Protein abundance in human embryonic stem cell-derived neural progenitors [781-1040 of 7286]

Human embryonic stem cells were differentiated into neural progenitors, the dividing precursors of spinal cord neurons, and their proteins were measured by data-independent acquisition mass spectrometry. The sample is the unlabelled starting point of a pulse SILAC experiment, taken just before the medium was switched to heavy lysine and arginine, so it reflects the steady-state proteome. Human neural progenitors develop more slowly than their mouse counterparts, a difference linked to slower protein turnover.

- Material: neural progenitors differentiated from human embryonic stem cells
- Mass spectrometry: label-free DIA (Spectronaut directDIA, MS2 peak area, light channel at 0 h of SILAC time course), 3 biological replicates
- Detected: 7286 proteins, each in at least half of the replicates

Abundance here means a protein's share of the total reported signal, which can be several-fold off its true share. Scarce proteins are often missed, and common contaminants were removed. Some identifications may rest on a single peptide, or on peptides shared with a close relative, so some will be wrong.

| Rank | Gene | Accession | Abundance (%) |
| --- | --- | --- | --- |
| 781 | HARS1 | P12081 | 0.023 |
| 782 | RFC4 | P35249 | 0.023 |
| 783 | MYL9 | P24844 | 0.023 |
| 784 | KARS1 | Q15046 | 0.023 |
| 785 | SNRPD1 | P62314 | 0.023 |
| 786 | CAMK2D | Q13557 | 0.023 |
| 787 | NUDT10 | Q8NFP7 | 0.023 |
| 788 | ENY2 | Q9NPA8 | 0.023 |
| 789 | NARS1 | O43776 | 0.023 |
| 790 | VPS4B | O75351 | 0.023 |
| 791 | TPR | P12270 | 0.023 |
| 792 | TLN1 | Q9Y490 | 0.023 |
| 793 | SUGT1 | Q9Y2Z0 | 0.023 |
| 794 | PPM1G | O15355 | 0.022 |
| 795 | EIF3I | Q13347 | 0.022 |
| 796 | SGTA | O43765 | 0.022 |
| 797 | GNB1 | P62873 | 0.022 |
| 798 | RRBP1 | Q9P2E9 | 0.022 |
| 799 | QARS1 | P47897 | 0.022 |
| 800 | U2SURP | O15042 | 0.022 |
| 801 | LSM7 | Q9UK45 | 0.022 |
| 802 | NOP58 | Q9Y2X3 | 0.022 |
| 803 | SMS | P52788 | 0.022 |
| 804 | CSNK2A1 | P68400 | 0.022 |
| 805 | PSMB7 | Q99436 | 0.022 |
| 806 | PDHB | P11177 | 0.022 |
| 807 | TRIM71 | Q2Q1W2 | 0.022 |
| 808 | HK1 | P19367 | 0.022 |
| 809 | ARPP19 | P56211 | 0.022 |
| 810 | SAR1A | Q9NR31 | 0.022 |
| 811 | RTRAF | Q9Y224 | 0.022 |
| 812 | DCTN2 | Q13561 | 0.022 |
| 813 | ANXA1 | P04083 | 0.022 |
| 814 | DPCD | Q9BVM2 | 0.022 |
| 815 | TOP2A | P11388 | 0.022 |
| 816 | SF3B6 | Q9Y3B4 | 0.022 |
| 817 | UGP2 | Q16851 | 0.022 |
| 818 | FKBP10 | Q96AY3 | 0.022 |
| 819 | PSPC1 | Q8WXF1 | 0.022 |
| 820 | IMMT | Q16891 | 0.022 |
| 821 | CHLSN | Q9BRJ6 | 0.022 |
| 822 | ALDH18A1 | P54886 | 0.022 |
| 823 | NUDT11 | Q96G61 | 0.022 |
| 824 | IDI1 | Q13907 | 0.022 |
| 825 | FABP7 | O15540 | 0.022 |
| 826 | PDCD6IP | Q8WUM4 | 0.022 |
| 827 | HMGA2 | P52926 | 0.022 |
| 828 | MKI67 | P46013 | 0.022 |
| 829 | CLIP2 | Q9UDT6 | 0.022 |
| 830 | CORO1C | Q9ULV4 | 0.022 |
| 831 | AK2 | P54819 | 0.022 |
| 832 | MTA2 | O94776 | 0.022 |
| 833 | RAB3D | O95716 | 0.022 |
| 834 | ITGB1 | P05556 | 0.021 |
| 835 | BCAP31 | P51572 | 0.021 |
| 836 | VARS1 | P26640 | 0.021 |
| 837 | CACYBP | Q9HB71 | 0.021 |
| 838 | DYNC1LI1 | Q9Y6G9 | 0.021 |
| 839 | ARCN1 | P48444 | 0.021 |
| 840 | CARM1 | Q86X55 | 0.021 |
| 841 | CCDC124 | Q96CT7 | 0.021 |
| 842 | CAPZB | P47756 | 0.021 |
| 843 | DDX42 | Q86XP3 | 0.021 |
| 844 | G6PD | P11413 | 0.021 |
| 845 | SNRNP200 | O75643 | 0.021 |
| 846 | HADHB | P55084 | 0.021 |
| 847 | SLC25A12 | O75746 | 0.021 |
| 848 | SAE1 | Q9UBE0 | 0.021 |
| 849 | PPIL1 | Q9Y3C6 | 0.021 |
| 850 | PDLIM7 | Q9NR12 | 0.021 |
| 851 | DNAJC9 | Q8WXX5 | 0.021 |
| 852 | SEC31A | O94979 | 0.021 |
| 853 | NANS | Q9NR45 | 0.021 |
| 854 | SRSF10 | O75494 | 0.021 |
| 855 | CSRP2 | Q16527 | 0.021 |
| 856 | EPRS1 | P07814 | 0.021 |
| 857 | SLC25A4 | P12235 | 0.021 |
| 858 | TMA7 | Q9Y2S6 | 0.021 |
| 859 | ERP44 | Q9BS26 | 0.021 |
| 860 | SSR4 | P51571 | 0.021 |
| 861 | CTTN | Q14247 | 0.021 |
| 862 | MAPK1 | P28482 | 0.021 |
| 863 | WDR77 | Q9BQA1 | 0.02 |
| 864 | GPS1 | Q13098 | 0.02 |
| 865 | RTN4 | Q9NQC3 | 0.02 |
| 866 | CMSS1 | Q9BQ75 | 0.02 |
| 867 | LYPLA1 | O75608 | 0.02 |
| 868 | SMC4 | Q9NTJ3 | 0.02 |
| 869 | ACTL6A | O96019 | 0.02 |
| 870 | RRP1 | P56182 | 0.02 |
| 871 | NSFL1C | Q9UNZ2 | 0.02 |
| 872 | EIF5B | O60841 | 0.02 |
| 873 | GET3 | O43681 | 0.02 |
| 874 | SEC61B | P60468 | 0.02 |
| 875 | ATXN10 | Q9UBB4 | 0.02 |
| 876 | RPL36AL | Q969Q0 | 0.02 |
| 877 | GCN1 | Q92616 | 0.02 |
| 878 | TAGLN3 | Q9UI15 | 0.02 |
| 879 | RFC5 | P40937 | 0.02 |
| 880 | PQBP1 | O60828 | 0.02 |
| 881 | UBTF | P17480 | 0.02 |
| 882 | EXOC5 | O00471 | 0.02 |
| 883 | UBE2I | P63279 | 0.02 |
| 884 | SLIRP | Q9GZT3 | 0.02 |
| 885 | RARS1 | P54136 | 0.02 |
| 886 | ATXN2L | Q8WWM7 | 0.02 |
| 887 | UBE2M | P61081 | 0.02 |
| 888 | CNN1 | P51911 | 0.02 |
| 889 | MACF1 | Q9UPN3 | 0.02 |
| 890 | PYGM | P11217 | 0.02 |
| 891 | ARF5 | P84085 | 0.02 |
| 892 | PDCD5 | O14737 | 0.02 |
| 893 | SMARCC2 | Q8TAQ2 | 0.02 |
| 894 | COPB1 | P53618 | 0.02 |
| 895 | VRK1 | Q99986 | 0.02 |
| 896 | UBXN1 | Q04323 | 0.02 |
| 897 | ARPC2 | O15144 | 0.02 |
| 898 | EIF1AX | P47813 | 0.02 |
| 899 | DYNLRB1 | Q9NP97 | 0.02 |
| 900 | RNH1 | P13489 | 0.02 |
| 901 | BTF3 | P20290 | 0.02 |
| 902 | NRAS | P01111 | 0.02 |
| 903 | SART3 | Q15020 | 0.02 |
| 904 | MTCH2 | Q9Y6C9 | 0.02 |
| 905 | ACADM | P11310 | 0.02 |
| 906 | FARSA | Q9Y285 | 0.02 |
| 907 | SLC3A2 | P08195 | 0.02 |
| 908 | COX6B1 | P14854 | 0.019 |
| 909 | IST1 | P53990 | 0.019 |
| 910 | ENAH | Q8N8S7 | 0.019 |
| 911 | SF3A2 | Q15428 | 0.019 |
| 912 | OAT | P04181 | 0.019 |
| 913 | PFDN1 | O60925 | 0.019 |
| 914 | CKAP5 | Q14008 | 0.019 |
| 915 | RPL26 | P61254 | 0.019 |
| 916 | SSR1 | P43307 | 0.019 |
| 917 | RAB14 | P61106 | 0.019 |
| 918 | NUMA1 | Q14980 | 0.019 |
| 919 | FDXR | P22570 | 0.019 |
| 920 | CUTA | O60888 | 0.019 |
| 921 | NAA15 | Q9BXJ9 | 0.019 |
| 922 | YTHDC1 | Q96MU7 | 0.019 |
| 923 | CTNND1 | O60716 | 0.019 |
| 924 | LARS1 | Q9P2J5 | 0.019 |
| 925 | EEF1E1 | O43324 | 0.019 |
| 926 | RPA2 | P15927 | 0.019 |
| 927 | CFDP1 | Q9UEE9 | 0.019 |
| 928 | OGA | O60502 | 0.019 |
| 929 | DRAP1 | Q14919 | 0.019 |
| 930 | UBL5 | Q9BZL1 | 0.019 |
| 931 | DCX | O43602 | 0.019 |
| 932 | NEDD8 | Q15843 | 0.019 |
| 933 | HDAC2 | Q92769 | 0.019 |
| 934 | ATP5PF | P18859 | 0.019 |
| 935 | TXNRD1 | Q16881 | 0.019 |
| 936 | EIF3D | O15371 | 0.019 |
| 937 | POTEI | P0CG38 | 0.019 |
| 938 | PRPF6 | O94906 | 0.019 |
| 939 | KPNA3 | O00505 | 0.019 |
| 940 | DKC1 | O60832 | 0.019 |
| 941 | SARS1 | P49591 | 0.019 |
| 942 | DPP3 | Q9NY33 | 0.019 |
| 943 | PYGB | P11216 | 0.019 |
| 944 | ALDH9A1 | P49189 | 0.019 |
| 945 | CTSB | P07858 | 0.019 |
| 946 | EMD | P50402 | 0.019 |
| 947 | CSNK2B | P67870 | 0.019 |
| 948 | PPP1CB | P62140 | 0.019 |
| 949 | SEC11A | P67812 | 0.019 |
| 950 | GDI1 | P31150 | 0.019 |
| 951 | ESD | P10768 | 0.019 |
| 952 | LRRC47 | Q8N1G4 | 0.019 |
| 953 | FAM98B | Q52LJ0 | 0.019 |
| 954 | AP2S1 | P53680 | 0.018 |
| 955 | RAB2A | P61019 | 0.018 |
| 956 | EIF3K | Q9UBQ5 | 0.018 |
| 957 | KRT19 | P08727 | 0.018 |
| 958 | SELENOH | Q8IZQ5 | 0.018 |
| 959 | CHMP1A | Q9HD42 | 0.018 |
| 960 | MLEC | Q14165 | 0.018 |
| 961 | DNAJA2 | O60884 | 0.018 |
| 962 | RFC2 | P35250 | 0.018 |
| 963 | ECH1 | Q13011 | 0.018 |
| 964 | TFRC | P02786 | 0.018 |
| 965 | HMGN1 | P05114 | 0.018 |
| 966 | FXR2 | P51116 | 0.018 |
| 967 | PLS3 | P13797 | 0.018 |
| 968 | TTLL12 | Q14166 | 0.018 |
| 969 | STIM1 | Q13586 | 0.018 |
| 970 | DDT | P30046 | 0.018 |
| 971 | SMARCA4 | P51532 | 0.018 |
| 972 | ARPC3 | O15145 | 0.018 |
| 973 | EIF4E | P06730 | 0.018 |
| 974 | BAZ1B | Q9UIG0 | 0.018 |
| 975 | NOLC1 | Q14978 | 0.018 |
| 976 | SRSF11 | Q05519 | 0.018 |
| 977 | LUC7L2 | Q9Y383 | 0.018 |
| 978 | ACACA | Q13085 | 0.018 |
| 979 | ATP5ME | P56385 | 0.018 |
| 980 | POR | P16435 | 0.018 |
| 981 | ARPC1A | Q92747 | 0.018 |
| 982 | CTPS2 | Q9NRF8 | 0.018 |
| 983 | PSMD7 | P51665 | 0.018 |
| 984 | CNP | P09543 | 0.018 |
| 985 | DIABLO | Q9NR28 | 0.018 |
| 986 | PSMD6 | Q15008 | 0.018 |
| 987 | ATP1B3 | P54709 | 0.018 |
| 988 | TAF15 | Q92804 | 0.018 |
| 989 | VAPA | Q9P0L0 | 0.018 |
| 990 | MAGOH | P61326 | 0.018 |
| 991 | NUP107 | P57740 | 0.018 |
| 992 | DDX23 | Q9BUQ8 | 0.018 |
| 993 | PSMD4 | P55036 | 0.018 |
| 994 | LMAN1 | P49257 | 0.018 |
| 995 | ATP6V1B2 | P21281 | 0.018 |
| 996 | AP1G1 | O43747 | 0.018 |
| 997 | INPP5F | Q9Y2H2 | 0.018 |
| 998 | NUDT5 | Q9UKK9 | 0.018 |
| 999 | SLC25A1 | P53007 | 0.018 |
| 1000 | SFXN1 | Q9H9B4 | 0.018 |
| 1001 | ATP6V1A | P38606 | 0.018 |
| 1002 | TSPAN3 | O60637 | 0.018 |
| 1003 | SNX1 | Q13596 | 0.018 |
| 1004 | PFKL | P17858 | 0.018 |
| 1005 | COPS3 | Q9UNS2 | 0.018 |
| 1006 | ACAT1 | P24752 | 0.018 |
| 1007 | DDAH1 | O94760 | 0.017 |
| 1008 | USP7 | Q93009 | 0.017 |
| 1009 | UMPS | P11172 | 0.017 |
| 1010 | RANBP3 | Q9H6Z4 | 0.017 |
| 1011 | CHCHD3 | Q9NX63 | 0.017 |
| 1012 | SOD1 | P00441 | 0.017 |
| 1013 | SCD | O00767 | 0.017 |
| 1014 | STOML2 | Q9UJZ1 | 0.017 |
| 1015 | RBBP7 | Q16576 | 0.017 |
| 1016 | EIF6 | P56537 | 0.017 |
| 1017 | WDR18 | Q9BV38 | 0.017 |
| 1018 | FUBP3 | Q96I24 | 0.017 |
| 1019 | SEC61A2 | Q9H9S3 | 0.017 |
| 1020 | SMC3 | Q9UQE7 | 0.017 |
| 1021 | BAX | Q07812 | 0.017 |
| 1022 | DNM1L | O00429 | 0.017 |
| 1023 | ASNS | P08243 | 0.017 |
| 1024 | DLD | P09622 | 0.017 |
| 1025 | USP10 | Q14694 | 0.017 |
| 1026 | PGAM5 | Q96HS1 | 0.017 |
| 1027 | PODXL | O00592 | 0.017 |
| 1028 | NUP210 | Q8TEM1 | 0.017 |
| 1029 | PPP5C | P53041 | 0.017 |
| 1030 | SCP2 | P22307 | 0.017 |
| 1031 | COL18A1 | P39060 | 0.017 |
| 1032 | AK3 | Q9UIJ7 | 0.017 |
| 1033 | HADHA | P40939 | 0.017 |
| 1034 | SOX2 | P48431 | 0.017 |
| 1035 | CPVL | Q9H3G5 | 0.017 |
| 1036 | GNAS | P63092 | 0.017 |
| 1037 | FLNC | Q14315 | 0.017 |
| 1038 | ANP32E | Q9BTT0 | 0.017 |
| 1039 | AP2A1 | O95782 | 0.017 |
| 1040 | ESYT1 | Q9BSJ8 | 0.017 |